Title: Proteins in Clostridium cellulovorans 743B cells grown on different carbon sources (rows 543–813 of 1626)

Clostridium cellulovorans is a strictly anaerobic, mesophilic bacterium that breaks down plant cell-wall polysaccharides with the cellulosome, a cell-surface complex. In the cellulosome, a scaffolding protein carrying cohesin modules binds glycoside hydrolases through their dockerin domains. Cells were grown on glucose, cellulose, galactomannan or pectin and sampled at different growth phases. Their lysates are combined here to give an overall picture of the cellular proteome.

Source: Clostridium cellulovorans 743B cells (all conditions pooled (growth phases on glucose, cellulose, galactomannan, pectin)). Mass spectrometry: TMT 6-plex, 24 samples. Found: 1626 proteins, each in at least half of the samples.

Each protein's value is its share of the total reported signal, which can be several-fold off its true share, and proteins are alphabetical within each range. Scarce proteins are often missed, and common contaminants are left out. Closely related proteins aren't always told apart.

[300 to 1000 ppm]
glycoside hydrolase family 31 (302575811); binding-protein-dependent transport systems inner membrane component (302575816); aspartate/glutamate/uridylate kinase (302575868); MotA/TolQ/ExbB proton channel (302575899); ABC-type bacteriocin transporter (302575920); hypothetical protein Clocel_0196 (302575968); Aldose 1-epimerase (302576075); hypothetical protein Clocel_0430 (302576195); glycogen/starch/alpha-glucan phosphorylase (302576282); methyl-accepting chemotaxis sensory transducer (302576334); peptide chain release factor 3 (302576425); zinc finger domain-containing protein (302576427); FAD-dependent pyridine nucleotide-disulphide oxidoreductase (302576436); thiazole biosynthesis family protein (302576444); ribonuclease R (302576491); protein of unknown function DUF955 (302576525); Protein of unknown function DUF2791 (302576585); periplasmic binding protein (302576627).
glycoside hydrolase family 9 (302576686); hypothetical protein Clocel_0991 (302576744); cold-shock DNA-binding domain protein (302576773); DNA methylase N-4/N-6 domain protein (302576787); glycoside hydrolase family 5 (302576894); hypothetical protein Clocel_1181 (302576925); 7-cyano-7-deazaguanine reductase (302576950); methionine aminopeptidase, type I (302577024); MgtE intracellular region (302577069); binding-protein-dependent transport systems inner membrane component (302577096); P-loop ATPase (302577102); DNA ligase, NAD-dependent (302577113); GTP-binding protein Era (302577191); protein of unknown function DUF34 (302577202); 4-deoxy-L-threo-5-hexosulose-uronate ketol-isomerase (302577251); peptidase S11 D-alanyl-D-alanine carboxypeptidase 1 (302577274); ribonucleoside-diphosphate reductase, adenosylcobalamin-dependent (302577332); phosphoribosylaminoimidazole-succinocarboxamide synthase (302577347).
V-type ATPase, D subunit (302577394); Flagellar hook-length control protein-like, C-terminal domain (302577451); flagellar hook capping protein (302577452); hypothetical protein Clocel_1744 (302577476); MTA/SAH nucleosidase (302577496); DNA topoisomerase I (302577504); ribosome-binding factor A (302577521); phosphoesterase RecJ domain protein (302577522); extracellular solute-binding protein family 1 (302577552); cysteine desulfurase NifS (302577558); twitching motility protein (302577574); phosphate uptake regulator, PhoU (302577590); serine/threonine protein kinase with PASTA sensor(s) (302577610); ribulose-phosphate 3-epimerase (302577612); H+-ATPase subunit H (302577620); ribosomal protein S16 (302577635); 2,3,4,5-tetrahydropyridine-2,6-dicarboxylate N-acetyltransferase (302577710); aminotransferase class I and II (302577711).
glutamyl-tRNA(Gln) amidotransferase, B subunit (302577743); purine nucleoside phosphorylase I, inosine and guanosine-specific (302577772); adenylosuccinate lyase (302577787); Stage V sporulation protein S (302577791); MiaB-like tRNA modifying enzyme YliG (302577795); (p)ppGpp synthetase I, SpoT/RelA (302577802); ACT domain-containing protein (302577819); anthranilate synthase (302577889); tryptophan synthase, alpha subunit (302577890); tryptophan synthase, beta subunit (302577891); cobalamin (vitamin B12) biosynthesis CbiX protein (302577953); precorrin-4 C11-methyltransferase (302577955); Altronate dehydratase (302577977); PfkB domain protein (302577986); 4-deoxy-L-threo-5-hexosulose-uronate ketol-isomerase (302577989); glycoside hydrolase family 11 (302578010); hypothetical protein Clocel_2312 (302578022); UDP-N-acetylglucosamine--N-acetylmuramyl-(pentapeptide) pyrophosphoryl-undecaprenol N-acetylglucosamine transferase (302578073).
N-acetylneuraminate synthase (302578091); Hemolysin-type calcium-binding region (302578166); thiamine biosynthesis/tRNA modification protein ThiI (302578179); 2,4-diaminobutyrate 4-transaminase (302578184); hypothetical protein Clocel_2573 (302578273); inner-membrane translocator (302578295); amino acid adenylation domain protein (302578318); 3-hydroxyacyl-CoA dehydrogenase NAD-binding (302578321); pyridoxine biosynthesis protein (302578378); DNA polymerase I (302578415); small GTP-binding protein (302578422); Penicillin-binding protein dimerization domain (302578449); rod shape-determining protein MreC (302578452); Dockerin type 1 (302578484); glycoside hydrolase family 9 (302578503); peptidase M42 family protein (302578526); transcriptional regulator, TetR family (302578538); spermidine/putrescine ABC transporter ATPase subunit (302578552).
phosphotransferase system lactose/cellobiose-specific IIB subunit (302578564); ABC transporter related (302578569); ATP-dependent chaperone ClpB (302578592); hypothetical protein Clocel_2918 (302578600); glycoside hydrolase family 3 domain protein (302578688); cell shape determining protein, MreB/Mrl family (302578720); sugar-phosphate isomerase, RpiB/LacA/LacB family (302578740); ribosomal protein L31 (302578749); transcription termination factor Rho (302578751); methyl-accepting chemotaxis sensory transducer with Cache sensor (302578776); hypothetical protein Clocel_3107 (302578785); Hemolysin-type calcium-binding region (302578795); Radical SAM domain protein (302578805); M6 family metalloprotease domain protein (302578855); hypothetical protein Clocel_3184 (302578858); binding-protein-dependent transport systems inner membrane component (302578873); binding-protein-dependent transport systems inner membrane component (302578874); lipolytic protein G-D-S-L family (302578878).
nitroreductase (302578913); COMC family protein (302578984); Heavy metal transport/detoxification protein (302579123); ABC transporter related (302579359); translation initiation factor IF-1 (302579367); ribosomal protein L15 (302579372); UvrB/UvrC protein (302579420); hypoxanthine phosphoribosyltransferase (302579444); ABC transporter related (302579510); rRNA (guanine-N(2)-)-methyltransferase (302579534); protein of unknown function DUF1255 (302579549); imidazoleglycerol phosphate synthase, cyclase subunit (302579574); histidyl-tRNA synthetase 2 (302579580); hypothetical protein Clocel_4026 (302579677); LPXTG-motif cell wall anchor domain protein (302579704); extracellular solute-binding protein family 1 (302579728); transcriptional regulator, LacI family (302579736); ABC transporter related (302579749).
Ig domain protein group 2 domain protein (302579759); hypothetical protein Clocel_4120 (302579769); malonyl CoA-acyl carrier protein transacylase (302579790); regulatory protein MarR (302579794); NADPH-dependent FMN reductase (302579840); aldo/keto reductase (302579924); protein of unknown function DUF299 (302579994); ribosomal protein S18 (302580010); single-strand binding protein (302580011).

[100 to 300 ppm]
hypothetical protein Clocel_0005 (302575784); ABC transporter related (302575835); Domain of unknown function DUF1836 (302575893); hypothetical protein Clocel_0185 (302575958); ATPase-like, ParA/MinD (302576098); degV family protein (302576109); putative GAF sensor protein (302576185); extracellular solute-binding protein family 3 (302576200); methyl-accepting chemotaxis sensory transducer with Cache sensor (302576240); homocysteine S-methyltransferase (302576267); intracellular protease, PfpI family (302576272); methyl-accepting chemotaxis sensory transducer with Cache sensor (302576303); hypothetical protein Clocel_0549 (302576310).
hypothetical protein Clocel_0552 (302576313); protein of unknown function DUF445 (302576346); Alpha-L-fucosidase (302576348); UvrD/REP helicase (302576384); hypothetical protein Clocel_0628 (302576387); Aspartyl aminopeptidase (302576390); Protein of unknown function DUF2225 (302576438); thiamine-phosphate pyrophosphorylase (302576441); peptidase domain protein (302576664); purine nucleoside phosphorylase (302576666); hypothetical protein Clocel_0977 (302576731); methyl-accepting chemotaxis sensory transducer (302576895); alanine racemase (302577008).
hypothetical protein Clocel_1289 (302577031); diacylglycerol kinase catalytic region (302577079); binding-protein-dependent transport systems inner membrane component (302577095); ribosomal protein L11 methyltransferase (302577159); ribosomal protein S21 (302577184); glycoside hydrolase family 9 (302577215); glutamate 5-kinase (302577271); HtrA2 peptidase (302577288); carbamoyl-phosphate synthase, large subunit (302577299); ribosome biogenesis GTP-binding protein YsxC (302577306); oligoendopeptidase, pepF/M3 family (302577340); phosphoribosylaminoimidazolecarboxamide formyltransferase/IMP cyclohydrolase (302577351); nicotinate phosphoribosyltransferase (302577356).
hypothetical protein Clocel_1669 (302577401); fagellar hook-basal body protein (302577471); UDP-N-acetylmuramoylalanyl-D-glutamyl-2,6-diaminopimelate/D-alanyl-D-alanyl ligase (302577484); DivIVA domain (302577495); 1-deoxy-D-xylulose 5-phosphate reductoisomerase (302577512); protein of unknown function DUF150 (302577516); FeS cluster assembly scaffold protein NifU (302577559); cell division protein FtsA (302577577); phosphate binding protein (302577586); protein of unknown function DUF177 (302577625); fatty acid/phospholipid synthesis protein PlsX (302577627); acyl carrier protein (302577628); ribonuclease III (302577629).
Fibronectin-binding A domain protein (302577642); hypothetical protein Clocel_2002 (302577733); uncharacterized conserved protein UCP033563 (302577748); alpha-L-arabinofuranosidase domain protein (302577751); protein of unknown function DUF710 (302577756); transcriptional repressor, LexA family (302577768); NUDIX hydrolase (302577769); pyrimidine-nucleoside phosphorylase (302577773); hypothetical protein Clocel_2050 (302577781); Hydroxyacylglutathione hydrolase (302577800); Radical SAM domain protein (302577807); protein of unknown function DUF711 (302577818); spermidine synthase (302577840).
MutS2 family protein (302577856); cytidylate kinase (302577870); ornithine carbamoyltransferase (302577877); acetylglutamate kinase (302577878); homoserine O-succinyltransferase (302577880); quinolinate synthetase complex, A subunit (302577895); hypothetical protein Clocel_2186 (302577915); acylneuraminate cytidylyltransferase (302577924); Precorrin-8X methylmutase (302577941); acetyl esterase (302577969); glycoside hydrolase family 28 (302577981); Radical SAM domain protein (302578000); DNA topoisomerase (ATP-hydrolyzing) (302578080).
ABC transporter related (302578162); amino acid adenylation domain protein (302578189); threonine dehydratase (302578202); hypothetical protein Clocel_2503 (302578203); amino acid adenylation domain protein (302578320); RDD domain containing protein (302578348); HAD-superfamily hydrolase, subfamily IA, variant 3 (302578357); ABC transporter related (302578365); hypothetical protein Clocel_2789 (302578474); Ppx/GppA phosphatase (302578544); hypothetical protein Clocel_2870 (302578553); ABC transporter transmembrane region (302578570); Endonuclease/exonuclease/phosphatase (302578581).
domain of unknown function DUF1727 (302578589); helix-turn-helix domain protein (302578593); ATP synthase F0, A subunit (302578733); dihydrodipicolinate synthase (302578793); ornithine cyclodeaminase/mu-crystallin (302578825); transcriptional regulator, LacI family (302578880); NUDIX hydrolase (302579093); methyl-accepting chemotaxis sensory transducer (302579132); isochorismatase hydrolase (302579148); protein of unknown function DUF303 acetylesterase (302579275); hypothetical protein Clocel_3627 (302579286); hypothetical protein Clocel_3633 (302579292); Lantibiotic dehydratase domain protein (302579293).
Radical SAM domain protein (302579323); ABC transporter related (302579360); PilT protein domain protein (302579414); DNA integrity scanning, DisA, linker region (302579416); TIM-barrel protein, nifR3 family (302579440); purine operon repressor, PurR (302579468); UDP-N-acetylmuramate/alanine ligase (302579469); hypothetical protein Clocel_3816 (302579474); hypothetical protein Clocel_3870 (302579524); Peptidylprolyl isomerase (302579525); thymidylate synthase (302579543); PP-loop domain protein (302579569); imidazole glycerol phosphate synthase, glutamine amidotransferase subunit (302579576).
ornithine carbamoyltransferase (302579693); glycoside hydrolase family 2 TIM barrel (302579733); Aldose 1-epimerase (302579737); acetyl-CoA carboxylase, carboxyl transferase, beta subunit (302579784); acetyl-CoA carboxylase, biotin carboxylase (302579785); phosphopantetheine-binding (302579792); protein of unknown function DUF1696 (302579809); Beta-ketoacyl-acyl-carrier-protein synthase III (302579811); acetolactate synthase, small subunit (302579822); Pyruvate/ketoisovalerate oxidoreductase, catalytic domain (302579832); iron-containing alcohol dehydrogenase (302579846); Peroxiredoxin (302579865); transcriptional regulator, MerR family (302579899).
UDP-glucuronosyl/UDP-glucosyltransferase (302579912); hypothetical protein Clocel_4296 (302579941); UDP-N-acetylglucosamine 1-carboxyvinyltransferase (302579982); competence/damage-inducible protein CinA (302579990); hypothetical protein Clocel_4364 (302580009); sporulation initiation inhibitor protein soj (302580021).